== Homo sapiens CYP24A1 (1,25-dihydroxyvitamin D(3) 24-hydroxylase, mitochondrial) [Q07973] ==

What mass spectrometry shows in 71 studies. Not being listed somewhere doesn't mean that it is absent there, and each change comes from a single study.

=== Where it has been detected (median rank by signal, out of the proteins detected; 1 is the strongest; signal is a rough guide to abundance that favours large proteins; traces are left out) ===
HPAF-II cells | no. 780 of 4900 (1 study)
A549 cells (Homo sapiens with Simian adenovirus Y25 with Severe acute respiratory syndrome coronavirus 2) | no. 960 of 6400 (1 study)
A549-ACE2 cells | no. 1400 of 6000 (2 studies, 990 to 1900)
A549 cells | no. 1600 of 6300 (26 studies, middle half 1200 to 2200)
HCCLM3 cells | no. 1700 of 5800 (1 study)
A549-hACE2 cells | no. 1800 of 6700 (1 study)
A549-hACE2 cells (Homo sapiens with Severe acute respiratory syndrome coronavirus 2) | no. 1900 of 6700 (1 study)
Calu-3 cells | no. 2100 of 7400 (1 study)
urothelial tumoroids | no. 1500 of 3800 (1 study)
kidney tubules | no. 1700 of 5000 (1 study)
A549-ACE2 cells (Homo sapiens with Severe acute respiratory syndrome-related coronavirus) | no. 1900 of 5700 (1 study)
A549-ACE2 cells (Homo sapiens with Severe acute respiratory syndrome coronavirus 2) | no. 2000 of 6000 (2 studies)
Calu-3 cells (Homo sapiens with Severe acute respiratory syndrome coronavirus 2) | no. 2700 of 7400 (2 studies, 2100 to 3300)
A549 cells (Homo sapiens with Severe acute respiratory syndrome coronavirus 2) | no. 2300 of 5500 (2 studies, 2200 to 2400)
A549 cells (Homo sapiens with Influenza A virus) | no. 2600 of 7100 (4 studies, 1800 to 3200)
kidney | no. 2600 of 6400 (1 study)
Patu-T cells | no. 1800 of 2800 (1 study)
A549 cells (Homo sapiens with Human adenovirus C serotype 5) | no. 2600 of 5600 (1 study)
urothelial tumor cells | no. 2100 of 3700 (1 study)
HCT116 cells | no. 3300 of 6700 (5 studies, 2700 to 6100)
fibroblasts | no. 2800 of 4700 (2 studies, 2300 to 3200)
VL-17A cells | no. 3400 of 6100 (1 study)
Caco-2 cells | no. 3800 of 7400 (1 study)
Caco-2 cells (Homo sapiens with Severe acute respiratory syndrome coronavirus 2) | no. 3900 of 7400 (1 study)
A549 cells (Homo sapiens with Influenza B virus) | no. 3500 of 5300 (1 study)
MCF7 cells | no. 4600 of 8600 (2 studies, 4500 to 4700)
HT-29 cells | no. 4800 of 7500 (1 study)

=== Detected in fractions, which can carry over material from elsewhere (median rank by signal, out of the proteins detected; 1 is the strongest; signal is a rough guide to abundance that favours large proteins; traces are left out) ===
A549 cells, late endosomes (Homo sapiens with Influenza A virus) | no. 2000 of 7200 (1 study)

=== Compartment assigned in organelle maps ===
mitochondrion | NCI-H1975 cells, NCI-H2009 cells, A549 cells

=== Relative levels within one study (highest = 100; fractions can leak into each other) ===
PLC/PRF/5 cells 100, HepG2 cells 22, HuH-1 cells 17, PH5CH hepatocytes 11, down to SNU-387 cells 6
PLC/PRF/5 cells 100, HepG2 cells 22, PH5CM-LTb1 cells 18, HuH-1 cells 17, down to SNU-387 cells 6

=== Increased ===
human A549 cells | NS1 G184R vs NS1 G184 virus (F103/M106 background) | 1.6× (n=6)
human Calu-3 lung adenocarcinoma cells | ancestral SARS-CoV-2 (7 days) vs UV-inactivated ancestral virus | 1.6× (n=3)
human Calu-3 lung adenocarcinoma cells | ancestral SARS-CoV-2 (7 days) vs not infected | 1.6× (n=3)
human Calu-3 lung adenocarcinoma cells | alpha variant SARS-CoV-2 (7 days) vs not infected | 2× (n=3)
human HCCLM3 hepatocellular carcinoma cells | TGFB1 (10 ng/mL, 48 h) vs untreated | 1.9× (n=3)
human HepG2 cells | PRMT6 knockout vs none, both in JMJD5 knockout cells | 1.7× (n=3)
human Huh7 cells | 10 µM DUBTAC A1 (48 h) vs DMSO | 1.8× (n=3)
human induced pluripotent stem cells differentiated into keratinocytes in culture | day 17 of differentiation vs day 0 | quantified only in Day 17 (n=5)
human NCI-H1944 lung adenocarcinoma cells | IFN-γ (48 h) vs no IFN-γ, both with PTP4A1 siRNA | 1.4× (n=3)
human OE33 oesophageal adenocarcinoma cells | radioresistant OE33R vs parental radiosensitive OE33P | quantified only in radioresistant (n=4)
human SH-SY5Y neuroblastoma cells | differentiation for 10 days vs undifferentiated, wild type | quantified only in WT differentiated 10 (n=3)

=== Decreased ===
human A549 cells | PR8 wild-type influenza A virus infection vs mock | 3.3× (n=6)
human A549 cells | PR8 virus with NS1 F103/M106 infection vs mock | 6.8× (n=6)
human A549 lung adenocarcinoma cells | dexamethasone (1 µM, 48 h) vs untreated | 9.3× (n=4)
human A549 lung epithelial cells carrying an ISG15-promoter Renilla reporter (AIR cells) | IFN-beta deltaS13 10x vs mock | 1.7× (n=3)
human A549-ACE2 cells | tubercidin vs DMSO, SARS-CoV infected | 1.9× (n=4)
human A549-ACE2 cells | tubercidin vs DMSO, SARS-CoV-2 infected | 1.9× (n=4)
human A549-ACE2 cells | SARS-CoV-2 infection (24 h) vs uninfected | 2.1× (n=2)
human Calu-3 cells | SARS-CoV-2 infection (24 h) vs mock | 2.2× (n=3)
cultured human cells | covalent PIN1 inhibitor CL41 vs DMSO | 2.8× (n=2)
cultured human cells | covalent PIN1 inhibitor CL71 vs DMSO | 1.9× (n=2)
human HCC827 lung adenocarcinoma cells | gefitinib-resistant HCC827/GR vs parental HCC827 | quantified only in HCC827 parental (n=3)
human HCT-116 colon cancer cells | CB039 (24 h) vs DMSO | 1.8× (n=4)
human induced pluripotent stem cells differentiated into keratinocytes in culture | passage 0 vs day 17 of differentiation | quantified only in Day 17 (n=5)
early-stage non-small cell lung cancer tumours | squamous cell carcinoma vs adenocarcinoma | 1.4× (n=32)
human PaTu-8988T pancreatic cancer cells | 500 nM brequinar (24 h) vs DMSO | 1.5× (n=3)
human PaTu-8988T pancreatic cancer cells | 5 uM brequinar (24 h) vs DMSO | 2.8× (n=3)
human SW1222 colorectal cancer cells | hypoxia vs normoxia, both at pH 6.4 | 2.7× (n=3)
human SW1222 colorectal cancer cells | acidic pH 6.4 vs pH 7.4, both in hypoxia | 1.7× (n=3)

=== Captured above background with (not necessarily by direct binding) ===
anti-HA pull-downs from human A549 cells constitutively expressing HA-tagged proteins | HA-ATL3 pull-down vs HA tag alone, mock-infected | quantified only in ATL3 mock (n=4)
anti-HA pull-downs from human A549 cells expressing HA-tagged viral proteins | HA-SARS-CoV ORF9b pull-down vs control pull-down | 2.1× (n=4)
anti-FLAG pull-downs from human BT-12 atypical teratoid rhabdoid tumor cells | 3xFLAG-AMBRA1 pull-down vs 3xFLAG alone | 2.6× (n=5)

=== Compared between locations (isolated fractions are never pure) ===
Homo sapiens | HepG2 cells vs PH5CH hepatocytes | 2× higher (n=3)